Proteins of untreated human MSTO-211H pleural mesothelioma cell spheroids

MSTO-211H is a biphasic pleural mesothelioma cell line that the study describes as BAP1- and CDKN2A-proficient. Here the cells were grown as multicellular spheroids in non-adherent wells and harvested after 72 h without drug, as the untreated reference for a study of the EZH2 inhibitor tazemetostat (EPZ-6438). Whole spheroid lysates were digested with trypsin and analysed by label-free mass spectrometry.

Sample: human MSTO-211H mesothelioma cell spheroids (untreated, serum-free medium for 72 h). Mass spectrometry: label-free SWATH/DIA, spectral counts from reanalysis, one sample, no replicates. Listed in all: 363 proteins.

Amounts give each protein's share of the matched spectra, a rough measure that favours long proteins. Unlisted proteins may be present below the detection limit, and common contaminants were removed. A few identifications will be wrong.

Rank,Gene name,Accession,Abundance (ppm)
1,KRT8,P05787,23000
2,KRT18,P05783,20000
3,ACTB,P60709,17000
4,VIM,P08670,16000
5,ANXA2,P07355,15000
6,PLEC,Q15149,14000
7,PKM,P14618,13000
8,HSPD1,P10809,13000
9,TUBB,P07437,13000
10,HSP90AB1,P08238,13000
11,AHNAK,Q09666,13000
12,ENO1,P06733,12000
13,GAPDH,P04406,11000
14,ANXA1,P04083,11000
15,TUBA1B,P68363,9700
16,EEF2,P13639,9500
17,EEF1A1,P68104,9000
18,LDHA,P00338,8800
19,CLTC,Q00610,8800
20,H2BC5,P58876,8500
21,HSPA8,P11142,8100
22,PGK1,P00558,8100
23,MYH9,P35579,7600
24,H2AC18,Q6FI13,7300
25,S100A6,P06703,7100
26,LDHB,P07195,7100
27,LMNA,P02545,6900
28,MDH2,P40926,6900
29,ALDOA,P04075,6600
30,FLNA,P21333,6400
31,HSP90B1,P14625,6200
32,ATP5F1B,P06576,6200
33,HSP90AA1,P07900,6200
34,ANXA5,P08758,5900
35,PPIA,P62937,5900
36,ACTN4,O43707,5700
37,H4C1,P62805,5700
38,YWHAE,P62258,5700
39,YWHAZ,P63104,5400
40,TKT,P29401,5200
41,H3C1,P68431,5200
42,NPM1,P06748,5200
43,TPI1,P60174,5000
44,FASN,P49327,5000
45,NCL,P19338,5000
46,HSPA5,P11021,4700
47,HNRNPK,P61978,4500
48,HSPA9,P38646,4500
49,EIF4A1,P60842,4500
50,PFN1,P07737,4500
51,VCP,P55072,4300
52,SERPINB2,P05120,4300
53,FLNB,O75369,4300
54,TAGLN2,P37802,4300
55,P4HB,P07237,4000
56,S100A11,P31949,3600
57,EIF5A,P63241,3600
58,ATP5F1A,P25705,3600
59,PDIA3,P30101,3600
60,HSPA1A,P0DMV8,3600
61,PHB1,P35232,3600
62,GPI,P06744,3300
63,RPL3,P39023,3300
64,NME2,P22392,3300
65,CFL1,P23528,3300
66,HSPE1,P61604,3300
67,PRDX1,Q06830,3300
68,PRKDC,P78527,3300
69,UCHL1,P09936,3100
70,AARS1,P49588,3100
71,SYNCRIP,O60506,3100
72,RPL4,P36578,3100
73,TLN1,Q9Y490,3100
74,HNRNPA1,P09651,3100
75,RPS3,P23396,3100
76,PGAM1,P18669,3100
77,PTBP1,P26599,3100
78,HNRNPU,Q00839,3100
79,RAN,P62826,2800
80,LGALS1,P09382,2800
81,SLC25A5,P05141,2800
82,XRCC5,P13010,2800
83,CALM1,P0DP23,2800
84,PHB2,Q99623,2800
85,MSN,P26038,2600
86,PFKP,Q01813,2600
87,HNRNPH1,P31943,2600
88,RPS4X,P62701,2600
89,GDI2,P50395,2600
90,CALR,P27797,2600
91,H1-5,P16401,2600
92,PRDX6,P30041,2600
93,PDIA6,Q15084,2600
94,PA2G4,Q9UQ80,2600
95,CSE1L,P55060,2600
96,SHMT2,P34897,2600
97,HNRNPC,P07910,2600
98,PPP2R1A,P30153,2600
99,YWHAB,P31946,2600
100,RACK1,P63244,2600
101,RPL6,Q02878,2400
102,C1QBP,Q07021,2400
103,RPS7,P62081,2400
104,CLIC1,O00299,2400
105,RPS9,P46781,2400
106,RPS8,P62241,2400
107,UBA1,P22314,2400
108,KPNB1,Q14974,2400
109,XRCC6,P12956,2400
110,PAICS,P22234,2400
111,ANXA3,P12429,2400
112,RPS2,P15880,2400
113,HNRNPA2B1,P22626,2100
114,DYNC1H1,Q14204,2100
115,RPLP0,P05388,2100
116,ACADVL,P49748,2100
117,HNRNPD,Q14103,2100
118,H1-2,P16403,2100
119,RPS6,P62753,2100
120,GOT2,P00505,2100
121,RPS3A,P61247,2100
122,TPM4,P67936,2100
123,RPS18,P62269,2100
124,CCT7,Q99832,2100
125,TUFM,P49411,2100
126,TMSB4X,P62328,2100
127,CCT3,P49368,1900
128,GSTP1,P09211,1900
129,ILF3,Q12906,1900
130,RPS12,P25398,1900
131,MYL6,P60660,1900
132,RPS27A,P62979,1900
133,RPL13,P26373,1900
134,ARF1,P84077,1900
135,HMGA1,P17096,1900
136,CANX,P27824,1900
137,TXN,P10599,1900
138,HNRNPM,P52272,1900
139,RPS5,P46782,1900
140,CCT8,P50990,1900
141,AHCY,P23526,1900
142,TRAP1,Q12931,1900
143,GCN1,Q92616,1900
144,GANAB,Q14697,1900
145,VDAC1,P21796,1900
146,RPSA,P08865,1900
147,EEF1G,P26641,1900
148,RPL32,P62910,1700
149,RBMX,P38159,1700
150,TCP1,P17987,1700
151,RPL10A,P62906,1700
152,NONO,Q15233,1700
153,PRDX5,P30044,1700
154,PCBP2,Q15366,1700
155,DDX39B,Q13838,1700
156,LRPPRC,P42704,1700
157,CCT5,P48643,1700
158,RPL8,P62917,1700
159,RPL7A,P62424,1700
160,STMN1,P16949,1700
161,CAV1,Q03135,1700
162,CCT2,P78371,1700
163,NPEPPS,P55786,1700
164,CCT6A,P40227,1700
165,RPL7,P18124,1700
166,VCL,P18206,1700
167,PSME1,Q06323,1700
168,HPRT1,P00492,1400
169,PARP1,P09874,1400
170,ANP32A,P39687,1400
171,YWHAG,P61981,1400
172,RPL23A,P62750,1400
173,PPIB,P23284,1400
174,ACTR3,P61158,1400
175,STIP1,P31948,1400
176,ALDH1A3,P47895,1400
177,MYL12B,O14950,1400
178,RPL26,P61254,1400
179,RPL11,P62913,1400
180,CCT4,P50991,1400
181,TUBB4B,P68371,1400
182,RPS11,P62280,1400
183,MATR3,P43243,1400
184,PLS3,P13797,1400
185,MYBBP1A,Q9BQG0,1400
186,SSB,P05455,1400
187,TALDO1,P37837,1200
188,ITGB1,P05556,1200
189,CAPNS1,P04632,1200
190,EIF4G1,Q04637,1200
191,RPL15,P61313,1200
192,BANF1,O75531,1200
193,COTL1,Q14019,1200
194,EIF4A3,P38919,1200
195,STOML2,Q9UJZ1,1200
196,HNRNPA3,P51991,1200
197,APEX1,P27695,1200
198,RPL30,P62888,1200
199,RPS10,P46783,1200
200,RPL13A,P40429,1200
201,EEF1D,P29692,1200
202,PCBP1,Q15365,1200
203,RPS15,P62841,1200
204,PSMD2,Q13200,1200
205,RPL28,P46779,1200
206,RPLP2,P05387,1200
207,LARS1,Q9P2J5,1200
208,ANXA11,P50995,1200
209,HNRNPL,P14866,1200
210,MIF,P14174,1200
211,HADHA,P40939,1200
212,PSAP,P07602,1200
213,SEPTIN2,Q15019,1200
214,MTHFD1,P11586,1200
215,RPL10,P27635,1200
216,CTSD,P07339,1200
217,PEBP1,P30086,1200
218,G6PD,P11413,1200
219,TRIM28,Q13263,1200
220,TXNRD1,Q16881,1200
221,RPS16,P62249,1200
222,LGALS3BP,Q08380,1200
223,PARK7,Q99497,1200
224,ACLY,P53396,1200
225,DDX5,P17844,1200
226,LRRC59,Q96AG4,1200
227,VAT1,Q99536,1200
228,RHOC,P08134,1200
229,DHX9,Q08211,1200
230,MYOF,Q9NZM1,950
231,PCNA,P12004,950
232,DLD,P09622,950
233,RPL23,P62829,950
234,SERBP1,Q8NC51,950
235,RPS15A,P62244,950
236,APRT,P07741,950
237,MRPL12,P52815,950
238,RPS17,P08708,950
239,CS,O75390,950
240,PSMA3,P25788,950
241,RPL18,Q07020,950
242,BTF3,P20290,950
243,ACAT1,P24752,950
244,H2AZ1,P0C0S5,950
245,CORO1C,Q9ULV4,950
246,KHDRBS1,Q07666,950
247,H2BC26,Q8N257,950
248,NACA,Q13765,950
249,RPL22,P35268,950
250,HNRNPH3,P31942,950
251,DDX3X,O00571,950
252,CKAP4,Q07065,950
253,ILF2,Q12905,950
254,DARS1,P14868,950
255,PSME2,Q9UL46,950
256,VDAC2,P45880,950
257,SND1,Q7KZF4,950
258,EFHD2,Q96C19,950
259,IPO5,O00410,950
260,RAB1B,Q9H0U4,950
261,RPL5,P46777,950
262,HADH,Q16836,950
263,YWHAQ,P27348,950
264,PABPC1,P11940,950
265,CYCS,P99999,950
266,UBE2N,P61088,950
267,PSMA1,P25786,950
268,RPL18A,Q02543,950
269,CNN3,Q15417,950
270,GLO1,Q04760,950
271,RPS13,P62277,950
272,GSTO1,P78417,950
273,LASP1,Q14847,950
274,CAND1,Q86VP6,950
275,TUBB6,Q9BUF5,950
276,HSPH1,Q92598,950
277,PRDX2,P32119,950
278,SLC25A3,Q00325,950
279,TPT1,P13693,710
280,PPP1CB,P62140,710
281,SUB1,P53999,710
282,PSMA2,P25787,710
283,CD44,P16070,710
284,AKR1B1,P15121,710
285,MYO1C,O00159,710
286,NOP58,Q9Y2X3,710
287,NUTF2,P61970,710
288,RPS21,P63220,710
289,RBBP4,Q09028,710
290,CTTN,Q14247,710
291,EIF3A,Q14152,710
292,CAVIN2,O95810,710
293,TPD52L2,O43399,710
294,ATP5PO,P48047,710
295,NUDC,Q9Y266,710
296,TMPO,P42166,710
297,U2AF1,Q01081,710
298,HNRNPDL,O14979,710
299,GNG12,Q9UBI6,710
300,RPS20,P60866,710
301,DDT,P30046,710
302,PSMA4,P25789,710
303,HNRNPAB,Q99729,710
304,PSMC5,P62195,710
305,EIF4H,Q15056,710
306,SSBP1,Q04837,710
307,H2AC1,Q96QV6,710
308,RARS1,P54136,710
309,SNRPD2,P62316,710
310,S100A10,P60903,710
311,SNRNP70,P08621,710
312,SOD1,P00441,710
313,IGF2BP3,O00425,710
314,RPN1,P04843,710
315,TMSB10,P63313,710
316,MARCKS,P29966,710
317,SRSF2,Q01130,710
318,ERP29,P30040,710
319,NAP1L1,P55209,710
320,HMGB1,P09429,710
321,SLC3A2,P08195,710
322,NME1,P15531,710
323,PYGL,P06737,710
324,PDIA4,P13667,710
325,RPL27A,P46776,710
326,RPS19,P39019,710
327,EEF1B2,P24534,710
328,MT-CO2,P00403,710
329,IQGAP1,P46940,710
330,EZR,P15311,710
331,ACO1,P21399,710
332,KARS1,Q15046,710
333,RPL24,P83731,710
334,SMS,P52788,710
335,ARHGDIA,P52565,710
336,RAB7A,P51149,710
337,SERPINH1,P50454,710
338,PSMA5,P28066,710
339,HLA-A,P04439,710
340,PTGES3,Q15185,710
341,AK2,P54819,710
342,EPRS1,P07814,710
343,MAP4,P27816,710
344,PTMA,P06454,710
345,RPL36,Q9Y3U8,710
346,DDX21,Q9NR30,710
347,CDC42,P60953,710
348,RPL14,P50914,710
349,RPL34,P49207,710
350,GLRX3,O76003,710
351,SFXN1,Q9H9B4,710
352,CAPZB,P47756,710
353,ANP32B,Q92688,710
354,RPL9,P32969,710
355,SET,Q01105,710
356,ECPAS,Q5VYK3,710
357,DPYSL3,Q14195,710
358,HSPA4,P34932,710
359,IPO4,Q8TEX9,710
360,ALYREF,Q86V81,710
361,CDC37,Q16543,710
362,ABCE1,P61221,710
363,FGF2,P09038,710

Keratins 8 and 18 rank alongside vimentin at the top, in line with the mixed epithelial and mesenchymal character of mesothelioma cells. Cytoskeletal proteins (actin, tubulins, plectin, filamin-A, AHNAK), glycolytic enzymes (PKM, ENO1, GAPDH, LDHA, PGK1, ALDOA) and chaperones make up most of the other leading entries. The values are each protein's percentage share of the total signal, not absolute amounts, and the number of replicates is unknown. The list holds only a few hundred proteins, so lower-abundance proteins are largely not detected.